ATP5F1B (ATP synthase F(1) complex subunit beta, mitochondrial) in Homo sapiens (entries 1 to 290 of 1453)

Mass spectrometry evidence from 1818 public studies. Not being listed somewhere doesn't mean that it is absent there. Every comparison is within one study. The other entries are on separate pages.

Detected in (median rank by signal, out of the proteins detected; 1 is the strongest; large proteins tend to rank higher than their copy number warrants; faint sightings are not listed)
  left ventricle myocardium — rank 1 of 2700 (3 studies, 1 to 5)
  right ventricle myocardium — rank 2 of 2600 (1 study)
  TT cells — rank 6 of 8100 (1 study)
  NCI-H292 cells — rank 4 of 2000 (1 study)
  CA1 region of hippocampus — rank 7 of 5300 (1 study)
  entorhinal cortex — rank 7 of 4800 (1 study)
  jejunal enterocytes — rank 8 of 6200 (1 study)
  hippocampal graft (Homo sapiens with Mus musculus) — rank 9 of 7600 (1 study)
  BT12 cells — rank 5 of 2400 (1 study)
  NUGC-4 cells — rank 5 of 2300 (1 study)
  kidney tubulointerstitium — rank 9 of 6800 (1 study)
  left atrium — rank 8 of 5300 (1 study)
  patient-derived tumoroids — rank 9 of 6600 (1 study)
  jejunal mucosa — rank 9 of 6400 (1 study)
  NCI-H660 cells — rank 11 of 9500 (1 study)
  soleus muscle — rank 8 of 4700 (2 studies, 5 to 11)
  induced hepatocytes — rank 9 of 5900 (1 study)
  HepAD38 cells — rank 8 of 4400 (1 study)
  interventricular septum — rank 9 of 5400 (1 study)
  RH36 cells — rank 8 of 4300 (1 study)
  left ventricle — rank 9 of 5000 (5 studies, 4 to 28)
  perirhinal cortex — rank 9 of 4900 (1 study)
  D283 Med cells — rank 14 of 9600 (1 study)
  right atrium — rank 10 of 5200 (2 studies, 7 to 14)
  dentate gyrus — rank 11 of 4900 (1 study)
  LNCaP cells — rank 12 of 5000 (8 studies, middle half 8 to 24)
  pheochromocytoma cells — rank 10 of 3600 (1 study)
  small intestine epithelium — rank 5 of 890 (1 study)
  stem cell-derived cardiomyocyte aggregates — rank 11 of 4000 (1 study)
  heart left ventricle — rank 10 of 3100 (5 studies, 5 to 16)
  cultured adipocytes — rank 14 of 6000 (1 study)
  kidney — rank 10 of 2700 (10 studies, middle half 7 to 14)
  peripheral blood leukemia cells — rank 14 of 5600 (3 studies, 12 to 14)
  proximal tubular epithelial cells — rank 15 of 6400 (1 study)
  peripheral blood AML blasts — rank 14 of 5500 (1 study)
  premotor cortex — rank 12 of 3700 (1 study)
  KYSE-270 cells — rank 19 of 8300 (1 study)
  HepaRG cells — rank 10 of 2200 (3 studies, 7 to 10)
  cerebellum — rank 13 of 3700 (5 studies, 5 to 36)
  heart — rank 10 of 2400 (6 studies, 6 to 18)
  cortical plate — rank 11 of 2600 (1 study)
  medulloblastoma — rank 19 of 7700 (2 studies, 10 to 28)
  colon goblet cells — rank 18 of 6800 (1 study)
  hepatocyte-like cells — rank 13 of 3300 (1 study)
  OVSAHO cells — rank 17 of 5000 (1 study)
  MKN45 cells — rank 12 of 2400 (1 study)
  cardiac microtissue — rank 14 of 3300 (1 study)
  jejunal enteroids — rank 20 of 6700 (1 study)
  acute myeloid leukemia cells — rank 16 of 4300 (1 study)
  iPSC-derived cardiomyocytes — rank 17 of 4600 (8 studies, middle half 8 to 32)
  brain parenchyma — rank 6 of 570 (1 study)
  cardiac organoids — rank 18 of 5200 (2 studies, 16 to 21)
  HEK293 Flp-In cells — rank 24 of 8400 (1 study)
  pancreatic duct-like organoids — rank 17 of 4200 (1 study)
  occipital artery — rank 17 of 4200 (1 study)
  cultured cancer cells — rank 25 of 8300 (1 study)
  tubulointerstitium — rank 10 of 1300 (1 study)
  myospheres — rank 14 of 2500 (1 study)
  differentiated neurons — rank 16 of 3200 (1 study)
  MDA-MB-415 cells — rank 18 of 4000 (1 study)
  paraganglioma — rank 17 of 3500 (1 study)
  C3A cells — rank 17 of 3400 (1 study)
  iPSC-derived macrophages — rank 20 of 4500 (4 studies, 10 to 31)
  OV231 cells — rank 25 of 7200 (1 study)
  LS180 cells — rank 31 of 11000 (1 study)
  hepatocytes — rank 18 of 3500 (7 studies, 14 to 85)
  right atrial appendage — rank 19 of 3900 (1 study)
  NBL-S cells — rank 19 of 3900 (1 study)
  brainstem organoids — rank 17 of 3000 (1 study)
  MEG-01 cells — rank 26 of 7300 (2 studies, 13 to 40)
  OPM-2 cells — rank 28 of 8100 (1 study)
  HSMM-C3 cells — rank 20 of 4100 (1 study)
  THP-1 cells (Homo sapiens with Semliki Forest virus) — rank 22 of 4900 (1 study)
  LS1034 cells — rank 28 of 7900 (1 study)
  neural retina — rank 9 of 810 (1 study)
  sensorimotor cortex — rank 18 of 3200 (1 study)
  myocardium — rank 17 of 2800 (1 study)
  neural stem cells — rank 30 of 8400 (2 studies, 15 to 44)
  HBLAK cells — rank 16 of 2400 (1 study)
  hippocampus — rank 21 of 4100 (4 studies, 4 to 37)
  gingival epithelial cells — rank 11 of 1100 (1 study)
  iPSC-derived cardiac cells — rank 27 of 6800 (1 study)
  Purkinje cells — rank 19 of 3400 (1 study)
  Flp-In T-REx 293 cells — rank 30 of 8300 (1 study)
  colorectal adenoma — rank 24 of 5200 (2 studies, 20 to 28)
  iPSC-derived astrocytes — rank 28 of 6800 (4 studies, 14 to 63)
  adipocytes — rank 20 of 3700 (2 studies, 6 to 35)
  transplanted colon organoids — rank 23 of 4700 (1 study)
  tumor-associated macrophages — rank 23 of 4700 (2 studies, 8 to 38)
  HK-2 cells — rank 23 of 4600 (2 studies, 11 to 35)
  iPSC-derived microglia — rank 24 of 4800 (4 studies, 9 to 37)
  VCaP cells — rank 27 of 6300 (2 studies)
  DKFZ-BT66 cells — rank 26 of 5700 (1 study)
  prostate cancer organoids — rank 29 of 7100 (1 study)
  lung adenocarcinoma cells — rank 26 of 5600 (3 studies, 11 to 93)
  temporal cortex — rank 24 of 4800 (2 studies, 22 to 26)
  brainstem — rank 22 of 4000 (1 study)
  PEO1 cells — rank 28 of 6300 (1 study)
  LP-1 cells — rank 32 of 8100 (1 study)
  temporal artery — rank 23 of 4200 (1 study)
  WaGa cells (Homo sapiens with Merkel cell polyomavirus) — rank 23 of 4200 (1 study)
  bladder cancer cell lines — rank 25 of 4900 (1 study)
  CD34+ bone marrow cells — rank 23 of 4100 (1 study)
  cerebral cortex — rank 24 of 4600 (6 studies, 6 to 51)
  hepatic progenitor cells — rank 21 of 3400 (1 study)
  hepatic stellate cells — rank 29 of 6400 (1 study)
  KARPAS-45 cells — rank 21 of 3400 (1 study)
  medulloblastoma tumor — rank 33 of 8300 (1 study)
  T-REx-293 cells — rank 30 of 7100 (2 studies, 25 to 36)
  enteroids — rank 29 of 6300 (1 study)
  H292 cells — rank 15 of 1700 (1 study)
  Kasumi-1 cells — rank 25 of 4500 (3 studies, 6 to 210)
  iPSC-derived dopaminergic neurons — rank 35 of 8800 (1 study)
  adrenal gland — rank 30 of 6300 (3 studies, 19 to 70)
  parietal cortex — rank 23 of 3700 (1 study)
  HFF-1 cells (Homo sapiens with Human betaherpesvirus 5) — rank 27 of 5100 (1 study)
  SaOS-2 cells — rank 28 of 5400 (2 studies, 20 to 36)
  ME-1 cells — rank 29 of 5800 (1 study)
  kidney tubules — rank 27 of 5000 (1 study)
  embryonic stem cells — rank 32 of 7100 (6 studies, 3 to 490)
  Huh7 cells (Homo sapiens with MERS coronavirus) — rank 32 of 6900 (1 study)
  MUTZ-3 cells — rank 25 of 4200 (1 study)
  brain — rank 24 of 3800 (7 studies, 17 to 32)
  glioblastoma stem cells — rank 21 of 2900 (2 studies, 10 to 32)
  SW1463 cells — rank 36 of 8600 (1 study)
  hCMEC/D3 cells — rank 29 of 5500 (2 studies, 10 to 48)
  diffuse intrinsic pontine glioma cells — rank 20 of 2600 (1 study)
  breast cell lines — rank 19 of 2300 (1 study)
  HEL92.1.7 cells — rank 30 of 5800 (1 study)
  monocytes (Homo sapiens with Zika virus) — rank 21 of 2800 (1 study)
  GP2d cells — rank 31 of 6200 (1 study)
  stem cell-derived islets — rank 27 of 4700 (1 study)
  iPSC-derived podocytes — rank 23 of 3400 (1 study)
  N/TERT-1 keratinocytes — rank 33 of 6900 (1 study)
  ileal surface epithelium — rank 13 of 1100 (1 study)
  COR-L24 cells — rank 37 of 8500 (1 study)
  PSN1 cells — rank 38 of 8900 (1 study)
  A2780 cells — rank 32 of 6100 (4 studies, 6 to 52)
  occipital cortex — rank 25 of 3800 (1 study)
  bone marrow leukemic blasts — rank 19 of 2200 (1 study)
  SK-MEL-239 cells — rank 28 of 4700 (1 study)
  naive pluripotent stem cells — rank 27 of 4300 (1 study)
  SK-MEL-28 cells — rank 34 of 7000 (2 studies, 33 to 36)
  MKL-1 cells (Homo sapiens with Merkel cell polyomavirus) — rank 26 of 3900 (1 study)
  craniopharyngioma — rank 25 of 3600 (1 study)
  intestinal epithelial cell monolayers — rank 31 of 5500 (1 study)
  OVCAR-3 cells — rank 36 of 7300 (3 studies, 23 to 120)
  middle temporal gyrus — rank 24 of 3200 (1 study)
  H4 neuroglioma cells — rank 25 of 3500 (1 study)
  PeTa cells — rank 26 of 3700 (1 study)
  liver sinusoidal endothelial cells — rank 36 of 6800 (1 study)
  CHLA-266 cells — rank 23 of 2700 (1 study)
  organotypic epidermis — rank 36 of 6700 (1 study)
  hepatocyte spheroids — rank 25 of 3200 (3 studies, 20 to 38)
  IGROV1 cells — rank 32 of 5200 (1 study)
  ML-2 cells — rank 34 of 5800 (1 study)
  cortical neurons — rank 21 of 2200 (1 study)
  ventricular zone — rank 23 of 2600 (1 study)
  HEK293A cells — rank 30 of 4400 (1 study)
  peripheral blood leukocytes — rank 29 of 4100 (1 study)
  frontal cortex — rank 27 of 3500 (6 studies, 9 to 77)
  colorectal cancer organoids — rank 31 of 4600 (4 studies, 13 to 120)
  memory T cells — rank 34 of 5500 (1 study)
  JHOC-5 cells — rank 38 of 6900 (2 studies, 34 to 42)
  liver — rank 32 of 4700 (20 studies, middle half 26 to 40)
  Expi293F cells — rank 27 of 3400 (1 study)
  NUGC cells — rank 22 of 2200 (1 study)
  MV4-11 cells — rank 37 of 6300 (6 studies, 9 to 82)
  prostate tumor xenograft — rank 18 of 1500 (1 study)
  placenta barrier model — rank 39 of 7000 (1 study)
  tumor pericytes — rank 36 of 5600 (1 study)
  LM3 cells — rank 35 of 5300 (1 study)
  glioblastoma tumor — rank 27 of 3100 (1 study)
  colon mucosa — rank 30 of 3700 (4 studies, 13 to 38)
  granulosa cells — rank 30 of 4000 (4 studies, 19 to 95)
  amygdala — rank 20 of 1700 (1 study)
  kidney cortex — rank 27 of 3100 (3 studies, 10 to 460)
  KBM-7 cells — rank 42 of 7500 (1 study)
  CD8+ T cell clones — rank 26 of 2800 (1 study)
  ileum — rank 29 of 3500 (1 study)
  endothelial colony forming cells — rank 45 of 8300 (1 study)
  pancreatic β-like cell spheroids — rank 24 of 2400 (1 study)
  LGG275 astrocytoma cells — rank 36 of 5300 (1 study)
  HMC3 cells — rank 45 of 8100 (2 studies, 40 to 50)
  RPMI-8226 cells — rank 35 of 4900 (3 studies, 11 to 71)
  HL-60 cells — rank 34 of 4600 (6 studies, 17 to 39)
  SD-1 cells — rank 38 of 5700 (1 study)
  QBI-293 cells — rank 42 of 7000 (1 study)
  A673 cells — rank 39 of 5900 (2 studies, 24 to 54)
  adrenal medulla — rank 25 of 2400 (1 study)
  A431 cells — rank 40 of 6200 (4 studies, 24 to 110)
  ACH-3P cells — rank 26 of 2600 (1 study)
  skeletal muscle myotubes — rank 30 of 3400 (2 studies, 29 to 31)
  CD8+ CAR-T cells — rank 41 of 6400 (1 study)
  left atrial appendage — rank 24 of 2200 (1 study)
  PEER cells — rank 30 of 3400 (1 study)
  skeletal muscle fibers — rank 24 of 2200 (7 studies, 16 to 29)
  MM.1S cells — rank 39 of 5600 (8 studies, middle half 30 to 86)
  Huh7 cells — rank 43 of 6900 (13 studies, middle half 34 to 52)
  CaOV3 cells — rank 37 of 5000 (1 study)
  SIG-M5 cells — rank 40 of 5800 (1 study)
  OCI-AML2 cells — rank 38 of 5200 (2 studies, 27 to 49)
  THP-1 cells (Homo sapiens with Mycobacterium marinum) — rank 29 of 3100 (1 study)
  motor cortex — rank 29 of 3000 (1 study)
  MNT-1 cells — rank 40 of 5800 (2 studies, 22 to 58)
  prostate cancer cells — rank 36 of 4500 (4 studies, 5 to 85)
  chronic lymphocytic leukemia cells — rank 33 of 3800 (3 studies, 3 to 51)
  SK-OV-3 cells — rank 32 of 3400 (6 studies, 15 to 85)
  skin tumor — rank 32 of 3500 (2 studies, 13 to 51)
  primary hepatocytes — rank 38 of 4900 (3 studies, 33 to 62)
  HPB-ALL cells — rank 31 of 3200 (1 study)
  retinal pigment epithelium — rank 46 of 7100 (1 study)
  BE(2)-C cells — rank 41 of 5400 (2 studies, 36 to 46)
  brain capillary — rank 11 of 390 (1 study)
  SK-N-SH cells — rank 32 of 3300 (1 study)
  OCI-AML5 cells — rank 43 of 5900 (1 study)
  Merkel cell carcinoma xenograft tumor (Homo sapiens with Mus musculus) — rank 58 of 11000 (1 study)
  cortical organoids — rank 39 of 4800 (5 studies, 16 to 53)
  Ewing sarcoma xenograft tumors (Homo sapiens with Mus musculus) — rank 42 of 5600 (1 study)
  mobilized peripheral blood CD34+ cells — rank 52 of 8300 (1 study)
  Patu-T cells — rank 30 of 2800 (1 study)
  PLB-985 cells — rank 44 of 5900 (1 study)
  HFE145 cells — rank 28 of 2400 (1 study)
  urothelial tumor cells — rank 35 of 3700 (1 study)
  RS4;11 cells — rank 44 of 5800 (1 study)
  Caco-2 cells — rank 39 of 4500 (7 studies, 23 to 160)
  UPMM3 cells — rank 33 of 3200 (1 study)
  colorectal tumor — rank 37 of 4000 (5 studies, 13 to 66)
  exocrine pancreas parenchyma — rank 29 of 2500 (1 study)
  THP-1 cells — rank 39 of 4400 (20 studies, middle half 32 to 57)
  CD34+ hematopoietic stem/progenitor cells — rank 49 of 7000 (1 study)
  H4 cells — rank 42 of 5100 (1 study)
  HBEC3-KT cells — rank 40 of 4600 (1 study)
  451Lu cells — rank 37 of 4000 (1 study)
  intestinal organoid monolayers (Homo sapiens with microbial community) — rank 47 of 6300 (1 study)
  VM-Cub-1 cells — rank 29 of 2400 (1 study)
  MDA-MB-436 cells — rank 24 of 1600 (1 study)
  brown adipocytes — rank 33 of 3100 (1 study)
  MCF10A cells — rank 35 of 3400 (11 studies, middle half 31 to 59)
  induced neurons — rank 46 of 5900 (5 studies, 21 to 55)
  EOL-1 cells — rank 46 of 5900 (1 study)
  22Rv1 cells — rank 43 of 5100 (9 studies, middle half 25 to 56)
  bone marrow — rank 38 of 3800 (2 studies, 21 to 54)
  macrophages — rank 36 of 3600 (2 studies, 18 to 55)
  NCI-H2030 cells — rank 46 of 5600 (2 studies, 40 to 51)
  H9 embryonic stem cells — rank 41 of 4600 (1 study)
  iPSC-derived endothelial cells — rank 50 of 6700 (1 study)
  monocyte-derived macrophages — rank 36 of 3400 (11 studies, middle half 32 to 50)
  urothelial tumoroids — rank 38 of 3800 (1 study)
  brain microvascular endothelial cells — rank 45 of 5300 (3 studies, 45 to 48)
  CD4+ T cells — rank 32 of 2700 (5 studies, 12 to 160)
  substantia nigra — rank 35 of 3200 (4 studies, 19 to 78)
  ovarian tumor — rank 53 of 7300 (3 studies, 51 to 100)
  T47D cells — rank 40 of 4300 (8 studies, middle half 24 to 52)
  BJ fibroblasts — rank 31 of 2500 (1 study)
  leukemic stem/progenitor cells — rank 55 of 7800 (1 study)
  HUVEC-CS cells — rank 48 of 5900 (1 study)
  microglia — rank 53 of 7200 (1 study)
  HSB-2 cells — rank 36 of 3300 (1 study)
  naive T cells — rank 46 of 5400 (1 study)
  colon cancer cells — rank 49 of 6100 (1 study)
  skeletal muscle organoids — rank 19 of 920 (1 study)
  UM-UC-3 cells — rank 40 of 4100 (2 studies, 33 to 48)
  duodenum — rank 23 of 1300 (2 studies, 18 to 28)
  iPSC-derived myoblasts — rank 48 of 5700 (1 study)
  olfactory bulb — rank 35 of 3000 (2 studies, 24 to 46)
  IMR-90 cells — rank 55 of 7500 (1 study)
  Calu-3 cells — rank 55 of 7400 (2 studies, 54 to 56)
  colon organoids — rank 37 of 3300 (3 studies, 35 to 140)
  HepG2 cells — rank 49 of 5800 (21 studies, middle half 27 to 76)
  patient-derived glioblastoma cells — rank 41 of 4100 (1 study)
  prefrontal cortex — rank 26 of 1600 (3 studies, 11 to 130)
  MOLT-4 cells — rank 48 of 5600 (2 studies, 24 to 72)
  92-1 cells — rank 35 of 2900 (1 study)
  HMy2.C1R cells — rank 57 of 7700 (1 study)
  iPSC-derived cardioids — rank 44 of 4600 (1 study)
  temporal lobe — rank 40 of 3800 (1 study)
  SU.86.86 cells — rank 58 of 7900 (1 study)
  liver metastasis — rank 55 of 7000 (1 study)
  HCT116 cells — rank 46 of 4900 (33 studies, middle half 38 to 72)
  muscle-tendon tissue — rank 36 of 3000 (1 study)
  NCI-H838 cells — rank 37 of 3100 (1 study)
  HFF cells infected with parasites (Toxoplasma gondii with Homo sapiens) — rank 42 of 4000 (1 study)
  differentiated neural progenitor cells — rank 51 of 5900 (1 study)
  CCRF-CEM cells — rank 40 of 3600 (1 study)
  olfactory neuroepithelial cells — rank 36 of 2900 (1 study)
  thyroid gland — rank 42 of 4000 (3 studies, 41 to 75)
  SCaBER cells — rank 49 of 5400 (1 study)
  NCH82 cells — rank 34 of 2600 (1 study)
  iPSC-derived neurons — rank 55 of 6800 (6 studies, 19 to 190)